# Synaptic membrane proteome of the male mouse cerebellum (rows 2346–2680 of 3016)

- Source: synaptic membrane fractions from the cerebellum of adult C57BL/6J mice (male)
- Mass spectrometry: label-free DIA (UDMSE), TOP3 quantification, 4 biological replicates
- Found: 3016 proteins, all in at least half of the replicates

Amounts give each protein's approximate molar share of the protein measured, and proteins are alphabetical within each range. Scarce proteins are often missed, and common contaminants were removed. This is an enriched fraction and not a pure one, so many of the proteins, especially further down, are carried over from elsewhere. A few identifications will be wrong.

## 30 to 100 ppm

| Gene name | Protein name | Usual location |
| --- | --- | --- |
| Abca7 | ATP-binding cassette sub-family A member 7 | cell membrane and Golgi |
| Abce1 | ATP-binding cassette sub-family E member 1 | cytoplasm and mitochondrion |
| Acap2 | Arf-GAP with coiled-coil, ANK repeat and PH domain-containing protein 2 | endosome membrane and cell membrane |
| Acat2 | Acetyl-CoA acetyltransferase, cytosolic | cytoplasm and cytosol |
| Aco1 | Cytoplasmic aconitate hydratase | cytoplasm and cytosol |
| Acot13 | Acyl-coenzyme A thioesterase 13 | cytoplasm and cytosol |
| Acsl4 | Long-chain-fatty-acid--CoA ligase 4 | mitochondrion and peroxisome |
| Actn3 | Alpha-actinin-3 |  |
| Agpat4 | 1-acyl-sn-glycerol-3-phosphate acyltransferase delta | endoplasmic reticulum |
| Ahi1 | Jouberin | cytoplasm and cytoskeleton |
| Aimp2 | Aminoacyl tRNA synthase complex-interacting multifunctional protein 2 | cytoplasm and cytosol |
| Akap5 | A-kinase anchor protein 5 | postsynaptic recycling endosome membrane and cell projection |
| Apc2 | Adenomatous polyposis coli protein 2 | cytoplasm and cytoskeleton |
| Arap1 | Arf-GAP with Rho-GAP domain, ANK repeat and PH domain-containing protein 1 | cytoplasm and Golgi |
| Arap2 | Arf-GAP with Rho-GAP domain, ANK repeat and PH domain-containing protein 2 | cytoplasm |
| Arfgap3 | ADP-ribosylation factor GTPase-activating protein 3 | cytoplasm and Golgi |
| Arhgap35 | Rho GTPase-activating protein 35 | cytoplasm and cytoskeleton |
| Arhgap39 | Rho GTPase-activating protein 39 | nucleus |
| Arhgef17 | Rho guanine nucleotide exchange factor 17 |  |
| Arhgef9 | Rho guanine nucleotide exchange factor 9 | cytoplasm and postsynaptic density |
| Armc6 | Armadillo repeat-containing protein 6 |  |
| Arrb1 | Beta-arrestin-1 | cytoplasm and nucleus |
| Asah1 | Acid ceramidase | lysosome and secreted |
| Asap1 | Arf-GAP with SH3 domain, ANK repeat and PH domain-containing protein 1 | cytoplasm and membrane |
| Asic1 | Acid-sensing ion channel 1 | cell membrane and postsynaptic cell membrane |
| Bag5 | BAG family molecular chaperone regulator 5 |  |
| Bahcc1 | BAH and coiled-coil domain-containing protein 1 |  |
| Bcas3 | BCAS3 microtubule associated cell migration factor | nucleus and cytoplasm |
| Bckdk | Branched-chain alpha-ketoacid dehydrogenase kinase | mitochondrion |
| Bclaf1 | Bcl-2-associated transcription factor 1 | cytoplasm and nucleus |
| Bcs1l | Mitochondrial chaperone BCS1 | mitochondrion |
| Bltp3b | Bridge-like lipid transfer protein family member 3B | cytoplasm and cytosol |
| Bod1l | Biorientation of chromosomes in cell division protein 1-like 1 | chromosome |
| Braf | Serine/threonine-protein kinase B-raf | nucleus and cytoplasm |
| Cacna1c | Voltage-dependent L-type calcium channel subunit alpha-1C | cell membrane and sarcolemma |
| Cage1 | Cancer-associated gene 1 protein homolog |  |
| Calcoco1 | Calcium-binding and coiled-coil domain-containing protein 1 | cytoplasm and nucleus |
| Camsap3 | Calmodulin-regulated spectrin-associated protein 3 | cytoplasm and cytoskeleton |
| Capn5 | Calpain-5 |  |
| Carmil2 | Capping protein, Arp2/3 and myosin-I linker protein 2 | cytoplasm and cytoskeleton |
| Ccdc177 | Coiled-coil domain-containing protein 177 |  |
| Ccdc186 | Coiled-coil domain-containing protein 186 |  |
| Ccsap | Centriole, cilia and spindle-associated protein | cytoplasm and cytoskeleton |
| Cdh10 | Cadherin-10 | cell membrane |
| Cdh23 | Cadherin-23 | cell membrane |
| Cdk16 | Cyclin-dependent kinase 16 | cytoplasm and cytoplasmic vesicle |
| Cdkl5 | Cyclin-dependent kinase-like 5 | nucleus and cytoplasm |
| Celf2 | CUGBP Elav-like family member 2 | nucleus and cytoplasm |
| Cfap36 | Cilia- and flagella-associated protein 36 | nucleus and cytoplasm |
| Cfap54 | Cilia- and flagella-associated protein 54 | cytoplasm and cytoskeleton |
| Chd6 | Chromodomain-helicase-DNA-binding protein 6 | nucleus and nucleoplasm |
| Ckmt2 | Creatine kinase S-type, mitochondrial | mitochondrion |
| Clcc1 | Chloride channel CLIC-like protein 1 | endoplasmic reticulum |
| Cldn10 | Claudin-10 | cell junction and tight junction |
| Cluh | Clustered mitochondria protein homolog | cytoplasm and cytoplasmic granule |
| Cmya5 | Cardiomyopathy-associated protein 5 | nucleus and cytoplasm |
| Cnnm1 | Metal transporter CNNM1 | cell membrane |
| Cnnm2 | Metal transporter CNNM2 | cell membrane |
| Cnot1 | CCR4-NOT transcription complex subunit 1 | cytoplasm and p-body |
| Cnrip1 | CB1 cannabinoid receptor-interacting protein 1 |  |
| Cntln | Centlein | cytoplasm and cytoskeleton |
| Coa7 | Cytochrome c oxidase assembly factor 7 | mitochondrion |
| Comt | Catechol O-methyltransferase | cytoplasm and cell membrane |
| Cops4 | COP9 signalosome complex subunit 4 | cytoplasm and nucleus |
| Cops6 | COP9 signalosome complex subunit 6 | cytoplasm and nucleus |
| Cpd | Carboxypeptidase D | cell membrane |
| Cpt2 | Carnitine O-palmitoyltransferase 2, mitochondrial | mitochondrion |
| Crk | Adapter molecule crk | cytoplasm and cell membrane |
| Crot | Peroxisomal carnitine O-octanoyltransferase | peroxisome |
| Csnk1g2 | Casein kinase I isoform gamma-2 | cytoplasm and cell cortex |
| Csnk2b | Casein kinase II subunit beta | nucleus |
| Cst3 | Cystatin-C | secreted |
| Cul3 | Cullin-3 | nucleus and Golgi |
| Cyld | Ubiquitin carboxyl-terminal hydrolase CYLD | cytoplasm and perinuclear region |
| Cyth3 | Cytohesin-3 | cytoplasm and cytosol |
| Dcps | m7GpppX diphosphatase | cytoplasm and nucleus |
| Dctn3 | Dynactin subunit 3 | cytoplasm and cytoskeleton |
| Denr | Density-regulated protein | cytoplasm |
| Dhx15 | ATP-dependent RNA helicase DHX15 | nucleus and nucleolus |
| Diaph1 | Protein diaphanous homolog 1 | cell membrane and cell projection |
| Dip2a | Disco-interacting protein 2 homolog A | cell membrane and mitochondrion |
| Dlg5 | Disks large homolog 5 | cell junction and cell membrane |
| Dnaja4 | DnaJ homolog subfamily A member 4 | membrane |
| Dnajc19 | Mitochondrial import inner membrane translocase subunit TIM14 | mitochondrion |
| Dnmt3a | DNA (cytosine-5)-methyltransferase 3A | nucleus and chromosome |
| Dock7 | Dedicator of cytokinesis protein 7 | cell projection and axon |
| Dscaml1 | Cell adhesion molecule DSCAML1 | cell membrane and synapse |
| Echdc1 | Ethylmalonyl-CoA decarboxylase | cytoplasm and cytosol |
| Ecsit | Evolutionarily conserved signaling intermediate in Toll pathway, mitochondrial | cytoplasm and nucleus |
| Efl1 | Elongation factor-like GTPase 1 |  |
| Egfr | Epidermal growth factor receptor | cell membrane and endoplasmic reticulum |
| Ehbp1 | EH domain-binding protein 1 | cytoplasm and membrane |
| Eif4g2 | Eukaryotic translation initiation factor 4 gamma 2 |  |
| Eif5b | Eukaryotic translation initiation factor 5B | cytoplasm |
| Elmo1 | Engulfment and cell motility protein 1 | cytoplasm and cell membrane |
| Endog | Endonuclease G, mitochondrial | mitochondrion |
| Eno3 | Beta-enolase | cytoplasm |
| Ephb1 | Ephrin type-B receptor 1 | cell membrane and early endosome membrane |
| Erlin1 | Erlin-1 | endoplasmic reticulum |
| Etf1 | Eukaryotic peptide chain release factor subunit 1 | cytoplasm |
| Evl | Ena/VASP-like protein | cytoplasm and cytoskeleton |
| Fam234b | Protein FAM234B | membrane and Golgi |
| Fdx2 | Ferredoxin-2, mitochondrial | mitochondrion |
| Fer | Tyrosine-protein kinase Fer | cytoplasm and cytoskeleton |
| Fmnl1 | Formin-like protein 1 | cytoplasm and cell membrane |
| Fsd1 | Fibronectin type III and SPRY domain-containing protein 1 | cytoplasm and cytoskeleton |
| Fubp1 | Far upstream element-binding protein 1 | nucleus |
| Fxr1 | RNA-binding protein FXR1 | cytoplasm and cytoplasmic ribonucleoprotein granule |
| Fyn | Tyrosine-protein kinase Fyn | cytoplasm and nucleus |
| Gabrg2 | Gamma-aminobutyric acid receptor subunit gamma-2 | postsynaptic cell membrane and cell membrane |
| Gapdhs | Glyceraldehyde-3-phosphate dehydrogenase, testis-specific | cytoplasm |
| Gart | Trifunctional purine biosynthetic protein adenosine-3 |  |
| Gde1 | Glycerophosphodiester phosphodiesterase 1 | cell membrane and cytoplasmic vesicle membrane |
| Gfm1 | Elongation factor G, mitochondrial | mitochondrion |
| Gnb3 | Guanine nucleotide-binding protein G(I)/G(S)/G(T) subunit beta-3 |  |
| Gpc1 | Glypican-1 | cell membrane and endosome |
| Grin2c | Glutamate receptor ionotropic, NMDA 2C | cell membrane and postsynaptic cell membrane |
| Grm5 | Metabotropic glutamate receptor 5 | cell membrane |
| Gss | Glutathione synthetase |  |
| Gstz1 | Maleylacetoacetate isomerase | cytoplasm |
| Gucy1b1 | Guanylate cyclase soluble subunit beta-1 | cytoplasm |
| Guf1 | Translation factor Guf1, mitochondrial | mitochondrion |
| Heatr5b | HEAT repeat-containing protein 5B | cytoplasm and perinuclear region |
| Hip1 | Huntingtin-interacting protein 1 | cytoplasm and nucleus |
| Hivep1 | Zinc finger protein 40 | nucleus |
| Hk2 | Hexokinase-2 | mitochondrion and cytoplasm |
| Hmcn1 | Hemicentin-1 | secreted and extracellular space |
| Hook3 | Protein Hook homolog 3 | cytoplasm and cytoskeleton |
| Hpca | Neuron-specific calcium-binding protein hippocalcin | cytoplasm and cytosol |
| Hpcal4 | Hippocalcin-like protein 4 |  |
| Ik | Protein Red | nucleus and nucleoplasm |
| Ilk | Scaffold protein ILK | cell junction and focal adhesion |
| Ipo5 | Importin-5 | cytoplasm and nucleus |
| Ipo7 | Importin-7 | cytoplasm and nucleus |
| Itgav | Integrin alpha-V | cell membrane and cell junction |
| Jph3 | Junctophilin-3 | cell membrane and endoplasmic reticulum |
| Kcnj3 | G protein-activated inward rectifier potassium channel 1 | membrane |
| Kcnt1 | Potassium channel subfamily T member 1 | cell membrane |
| Kctd16 | BTB/POZ domain-containing protein KCTD16 | presynaptic cell membrane and postsynaptic cell membrane |
| Kgd4 | Alpha-ketoglutarate dehydrogenase component 4 | mitochondrion |
| Kiaa1549 | UPF0606 protein KIAA1549 | membrane and cell projection |
| Kif3a | Kinesin-like protein KIF3A | cytoplasm and cytoskeleton |
| Lamb2 | Laminin subunit beta-2 | secreted and extracellular space |
| Lmtk3 | Serine/threonine-protein kinase LMTK3 | membrane and cell projection |
| Lrba | Lipopolysaccharide-responsive and beige-like anchor protein | cell membrane and endoplasmic reticulum |
| Lrp1b | Low-density lipoprotein receptor-related protein 1B | membrane |
| Lrp2 | Low-density lipoprotein receptor-related protein 2 | apical cell membrane and endosome lumen |
| Lrrc4b | Leucine-rich repeat-containing protein 4B | membrane and presynaptic cell membrane |
| Lrriq1 | Leucine-rich repeat- and IQ domain-containing protein 1 |  |
| Macrod1 | ADP-ribose glycohydrolase MACROD1 | nucleus |
| Magi3 | Membrane-associated guanylate kinase, WW and PDZ domain-containing protein 3 | cell membrane and cell junction |
| Map2k2 | Dual specificity mitogen-activated protein kinase kinase 2 | cytoplasm and membrane |
| Map3k21 | Mitogen-activated protein kinase kinase kinase 21 |  |
| Map3k5 | Mitogen-activated protein kinase kinase kinase 5 | cytoplasm and endoplasmic reticulum |
| Map3k6 | Mitogen-activated protein kinase kinase kinase 6 |  |
| Map4k4 | Mitogen-activated protein kinase kinase kinase kinase 4 | cytoplasm |
| Map6d1 | MAP6 domain-containing protein 1 | Golgi and cytoplasm |
| Mapk10 | Mitogen-activated protein kinase 10 | cytoplasm and membrane |
| Marchf5 | E3 ubiquitin-protein ligase MARCHF5 | mitochondrion and endoplasmic reticulum |
| Mark1 | Serine/threonine-protein kinase MARK1 | cell membrane and cytoplasm |
| Mark3 | MAP/microtubule affinity-regulating kinase 3 | cell membrane and cell projection |
| Me2 | NAD-dependent malic enzyme, mitochondrial | mitochondrion |
| Mif | Macrophage migration inhibitory factor | secreted and cytoplasm |
| Miga2 | Mitoguardin 2 | mitochondrion |
| Mms19 | MMS19 nucleotide excision repair protein homolog | nucleus and cytoplasm |
| Mob4 | MOB-like protein phocein | cytoplasm and perinuclear region |
| Mrpl44 | Large ribosomal subunit protein mL44 | mitochondrion |
| Mrpl46 | Large ribosomal subunit protein mL46 | mitochondrion |
| Mrps18b | Small ribosomal subunit protein mS40 | mitochondrion |
| Mrps21 | Small ribosomal subunit protein bS21m | mitochondrion |
| Mrps23 | Small ribosomal subunit protein mS23 | mitochondrion |
| Mrs2 | Magnesium transporter MRS2 homolog, mitochondrial | mitochondrion |
| Mtcl1 | Microtubule cross-linking factor 1 | lateral cell membrane and apical cell membrane |
| Mtmr1 | Phosphatidylinositol-3-phosphate phosphatase MTMR1 | cell membrane and cytoplasm |
| Mtnd1 | NADH-ubiquinone oxidoreductase chain 1 | mitochondrion |
| Mvb12b | Multivesicular body subunit 12B | endosome and late endosome membrane |
| Myh3 | Myosin-3 | cytoplasm and myofibril |
| Myh7b | Myosin-7B | membrane |
| Myh8 | Myosin-8 | cytoplasm and myofibril |
| Myo10 | Unconventional myosin-X | cytoplasm and cytosol |
| Myo1b | Unconventional myosin-Ib |  |
| Myo1d | Unconventional myosin-Id | cytoplasm and perikaryon |
| Nedd4 | E3 ubiquitin-protein ligase NEDD4 | cytoplasm and nucleus |
| Neto2 | Neuropilin and tolloid-like protein 2 | cell membrane |
| Nfia | Nuclear factor 1 A-type | nucleus |
| Nhsl2 | NHS-like protein 2 |  |
| Nmt1 | Glycylpeptide N-tetradecanoyltransferase 1 | cytoplasm and cytosol |
| Nol3 | Nucleolar protein 3 | cytoplasm and mitochondrion |
| Nop56 | Nucleolar protein 56 | nucleus and nucleolus |
| Npr1 | Atrial natriuretic peptide receptor 1 | membrane |
| Nup188 | Nucleoporin NUP188 | nucleus and nuclear pore complex |
| Ola1 | Obg-like ATPase 1 | cytoplasm and nucleus |
| Opalin | Opalin | cell membrane |
| Osbp | Oxysterol-binding protein 1 | cytoplasm and cytosol |
| Osbpl6 | Oxysterol-binding protein-related protein 6 | nucleus and cytoplasm |
| Parp1 | Poly [ADP-ribose] polymerase 1 | chromosome and nucleus |
| Pcbp3 | Poly(rC)-binding protein 3 | cytoplasm |
| Pcnx3 | Pecanex-like protein 3 | membrane |
| Pde1c | Dual specificity calcium/calmodulin-dependent 3',5'-cyclic nucleotide phosphodiesterase 1C | lysosome |
| Pdzrn3 | E3 ubiquitin-protein ligase PDZRN3 | synapse and cytoplasm |
| Peak1 | Inactive tyrosine-protein kinase PEAK1 | cytoplasm and cytoskeleton |
| Pex5 | Peroxisomal targeting signal 1 receptor | cytoplasm and cytosol |
| Pfdn5 | Prefoldin subunit 5 | nucleus |
| Pgk2 | Phosphoglycerate kinase 2 | cytoplasm |
| Pik3c3 | Phosphatidylinositol 3-kinase catalytic subunit type 3 | midbody and late endosome |
| Pikfyve | 1-phosphatidylinositol 3-phosphate 5-kinase | endosome membrane and early endosome membrane |
| Pip4k2c | Phosphatidylinositol 5-phosphate 4-kinase type-2 gamma | endoplasmic reticulum and cytoplasm |
| Plekha6 | Pleckstrin homology domain-containing family A member 6 |  |
| Pole | DNA polymerase epsilon catalytic subunit A | nucleus |
| Ppm1e | Protein phosphatase 1E | nucleus and cytoplasm |
| Ppox | Protoporphyrinogen oxidase | mitochondrion |
| Ppp1r12b | Protein phosphatase 1 regulatory subunit 12B | cytoplasm and cytoskeleton |
| Ppp1r12c | Protein phosphatase 1 regulatory subunit 12C | cytoplasm and cytoskeleton |
| Ppp4r4 | Serine/threonine-protein phosphatase 4 regulatory subunit 4 | cytoplasm |
| Prkaa2 | 5'-AMP-activated protein kinase catalytic subunit alpha-2 | cytoplasm and nucleus |
| Prkcd | Protein kinase C delta type | cytoplasm and perinuclear region |
| Prpf40a | Pre-mRNA-processing factor 40 homolog A | nucleus |
| Prpf6 | Pre-mRNA-processing factor 6 | nucleus and nucleoplasm |
| Prrt3 | Proline-rich transmembrane protein 3 | membrane |
| Psat1 | Phosphoserine aminotransferase |  |
| Psd | PH and SEC7 domain-containing protein 1 | cell membrane and cell projection |
| Psmb3 | Proteasome subunit beta type-3 | cytoplasm and nucleus |
| Psmd13 | 26S proteasome non-ATPase regulatory subunit 13 |  |
| Ptk2 | Focal adhesion kinase 1 | cell junction and focal adhesion |
| Ptpn23 | Tyrosine-protein phosphatase non-receptor type 23 | nucleus and cytoplasm |
| Ptpn5 | Tyrosine-protein phosphatase non-receptor type 5 | endoplasmic reticulum and cytoplasm |
| Pycr1 | Pyrroline-5-carboxylate reductase 1, mitochondrial | mitochondrion |
| Rab11fip2 | Rab11 family-interacting protein 2 | cell membrane and recycling endosome membrane |
| Rab13 | Ras-related protein Rab-13 | cell membrane and cytoplasmic vesicle membrane |
| Rab22a | Ras-related protein Rab-22A | endosome membrane and cell membrane |
| Rab30 | Ras-related protein Rab-30 | membrane and Golgi |
| Rab3b | Ras-related protein Rab-3B | cell membrane and Golgi |
| Rabep1 | Rab GTPase-binding effector protein 1 | cytoplasm and early endosome |
| Rac2 | Ras-related C3 botulinum toxin substrate 2 | cytoplasm and membrane |
| Ralgapa1 | Ral GTPase-activating protein subunit alpha-1 | cytoplasm and nucleus |
| Raly | RNA-binding protein Raly | nucleus |
| Rap1gap2 | Rap1 GTPase-activating protein 2 | cytoplasm |
| Rasgrf1 | Ras-specific guanine nucleotide-releasing factor 1 |  |
| Rb1cc1 | RB1-inducible coiled-coil protein 1 | nucleus and cytoplasm |
| Rcc2 | Protein RCC2 | nucleus and nucleolus |
| Rhoq | Rho-related GTP-binding protein RhoQ | cytoplasm and cell membrane |
| Rims3 | Regulating synaptic membrane exocytosis protein 3 | synapse |
| Rmdn2 | Regulator of microtubule dynamics protein 2 | membrane and cytoplasm |
| Rmnd1 | Required for meiotic nuclear division protein 1 homolog | mitochondrion |
| Rprd1b | Regulation of nuclear pre-mRNA domain-containing protein 1B | nucleus |
| Rps15 | Small ribosomal subunit protein uS19 | cytoplasm |
| Rras2 | Ras-related protein R-Ras2 | cell membrane and Golgi |
| Rsu1 | Ras suppressor protein 1 |  |
| Saraf | Store-operated calcium entry-associated regulatory factor | endoplasmic reticulum |
| Sarm1 | NAD(+) hydrolase SARM1 | cytoplasm and cell projection |
| Sart1 | U4/U6.U5 tri-snRNP-associated protein 1 | nucleus |
| Scg2 | Secretogranin-2 | secreted |
| Scg3 | Secretogranin-3 | cytoplasmic vesicle and secretory vesicle |
| Scyl2 | SCY1-like protein 2 | cytoplasmic vesicle and clathrin-coated vesicle |
| Sdr39u1 | Epimerase family protein SDR39U1 |  |
| Sema4a | Semaphorin-4A | cell membrane |
| Septin1 | Septin-1 | cytoplasm and cytoskeleton |
| Septin9 | Septin-9 | cytoplasm and cytoskeleton |
| Serpinb6 | Serpin B6 | cytoplasm |
| Sf3b1 | Splicing factor 3B subunit 1 | nucleus |
| Sipa1l1 | Signal-induced proliferation-associated 1-like protein 1 | cytoplasm and cytoskeleton |
| Sipa1l3 | Signal-induced proliferation-associated 1-like protein 3 | apical cell membrane |
| Sirt5 | NAD-dependent protein deacylase sirtuin-5, mitochondrial | mitochondrion and cytoplasm |
| Skint5 | Selection and upkeep of intraepithelial T-cells protein 5 | membrane |
| Slc1a1 | Excitatory amino acid transporter 3 | cell membrane and apical cell membrane |
| Slc25a20 | Mitochondrial carnitine/acylcarnitine carrier protein | mitochondrion |
| Slc25a51 | Mitochondrial nicotinamide adenine dinucleotide transporter SLC25A51 | mitochondrion |
| Slc2a13 | Proton myo-inositol cotransporter | cell membrane |
| Slirp | SRA stem-loop-interacting RNA-binding protein, mitochondrial | mitochondrion and nucleus |
| Smarce1 | SWI/SNF-related matrix-associated actin-dependent regulator of chromatin subfamily E member 1 | nucleus |
| Smdt1 | Essential MCU regulator, mitochondrial | mitochondrion |
| Sorcs2 | VPS10 domain-containing receptor SorCS2 | cell membrane and cell projection |
| Spcs2 | Signal peptidase complex subunit 2 | endoplasmic reticulum |
| Spen | Msx2-interacting protein | nucleus |
| Spg7 | Mitochondrial inner membrane m-AAA protease component paraplegin | mitochondrion |
| Spr | Sepiapterin reductase | cytoplasm |
| Spryd7 | SPRY domain-containing protein 7 |  |
| Src | Proto-oncogene tyrosine-protein kinase Src | cell membrane and mitochondrion |
| Srp54 | Signal recognition particle subunit SRP54 | nucleus and cytoplasm |
| Srsf7 | Serine/arginine-rich splicing factor 7 | nucleus and cytoplasm |
| Ssb | Lupus La protein homolog | nucleus |
| Stim2 | Stromal interaction molecule 2 | endoplasmic reticulum |
| Stk39 | STE20/SPS1-related proline-alanine-rich protein kinase | cytoplasm and nucleus |
| Strip1 | Striatin-interacting protein 1 | cytoplasm |
| Strip2 | Striatin-interacting proteins 2 | cytoplasm |
| Stx8 | Syntaxin-8 | membrane |
| Stxbp3 | Syntaxin-binding protein 3 | cytoplasm and cytosol |
| Sugp2 | SURP and G-patch domain-containing protein 2 | nucleus |
| Svop | Synaptic vesicle 2-related protein | cytoplasmic vesicle and secretory vesicle |
| Synj2 | Synaptojanin-2 | cytoplasm and cell membrane |
| Tagln2 | Transgelin-2 |  |
| Taldo1 | Transaldolase | nucleus and cytoplasm |
| Tamm41 | Phosphatidate cytidylyltransferase, mitochondrial | mitochondrion |
| Tbc1d15 | TBC1 domain family member 15 | cytoplasm |
| Tbrg4 | FAST kinase domain-containing protein 4 | mitochondrion |
| Tenm2 | Teneurin-2 | cell membrane and presynaptic cell membrane |
| Tfrc | Transferrin receptor protein 1 | cell membrane and melanosome |
| Tm9sf4 | Transmembrane 9 superfamily member 4 | membrane and Golgi |
| Tmcc2 | Transmembrane and coiled-coil domains protein 2 | endoplasmic reticulum |
| Tmed4 | Transmembrane emp24 domain-containing protein 4 | endoplasmic reticulum |
| Tom1 | Target of Myb1 membrane trafficking protein | cytoplasm and endosome membrane |
| Tprg1l | Tumor protein p63-regulated gene 1-like protein | cytoplasmic vesicle and secretory vesicle |
| Trappc14 | Trafficking protein particle complex subunit 14 | cytoplasm and cytoskeleton |
| Tsc1 | Hamartin | lysosome and cytoplasm |
| Tsc2 | Tuberin | lysosome and cytoplasm |
| Tsg101 | Tumor susceptibility gene 101 protein | cytoplasm and early endosome membrane |
| Ttc28 | Tetratricopeptide repeat protein 28 | cytoplasm and cytoskeleton |
| Twf2 | Twinfilin-2 | cytoplasm and cytoskeleton |
| Uaca | Uveal autoantigen with coiled-coil domains and ankyrin repeats | nucleus and cytoplasm |
| Ube2l3 | Ubiquitin-conjugating enzyme E2 L3 | nucleus and cytoplasm |
| Ube2n | Ubiquitin-conjugating enzyme E2 N | nucleus and cytoplasm |
| Ube2o | (E3-independent) E2 ubiquitin-conjugating enzyme UBE2O | cytoplasm and nucleus |
| Ube4b | Ubiquitin conjugation factor E4 B | cytoplasm and nucleus |
| Ufl1 | E3 UFM1-protein ligase 1 | endoplasmic reticulum and cytoplasm |
| Unc13b | Protein unc-13 homolog B | cytoplasm and membrane |
| Urb1 | Nucleolar pre-ribosomal-associated protein 1 | nucleus and nucleolus |
| Usp24 | Ubiquitin carboxyl-terminal hydrolase 24 |  |
| Usp46 | Ubiquitin carboxyl-terminal hydrolase 46 | cytoplasm |
| Vamp7 | Vesicle-associated membrane protein 7 | cytoplasmic vesicle and secretory vesicle membrane |
| Vcam1 | Vascular cell adhesion protein 1 | cell membrane and secreted |
| Vps11 | Vacuolar protein sorting-associated protein 11 homolog | late endosome membrane and lysosome |
| Vps16 | Vacuolar protein sorting-associated protein 16 homolog | late endosome membrane and lysosome |
| Vps4a | Vacuolar protein sorting-associated protein 4A | late endosome membrane and midbody |
| Vps4b | Vacuolar protein sorting-associated protein 4B | late endosome membrane |
| Wdr13 | WD repeat-containing protein 13 | nucleus |
| Wdr20 | WD repeat-containing protein 20 | cytoplasm and nucleus |
| Wdr41 | WD repeat-containing protein 41 | cytoplasm |
| Wnk1 | Serine/threonine-protein kinase WNK1 | cytoplasm and nucleus |
| Wwc2 | Protein WWC2 | cytoplasm and cytosol |
| Xpnpep3 | Xaa-Pro aminopeptidase 3 | mitochondrion and cytoplasm |
| Yars2 | Tyrosine--tRNA ligase, mitochondrial | mitochondrion |
| Ybx1 | Y-box-binding protein 1 | cytoplasm and nucleus |
| Yes1 | Tyrosine-protein kinase Yes | cell membrane and cytoplasm |
| Zdbf2 | DBF4-type zinc finger-containing protein 2 homolog |  |
| Znf638 | Zinc finger protein 638 | nucleus |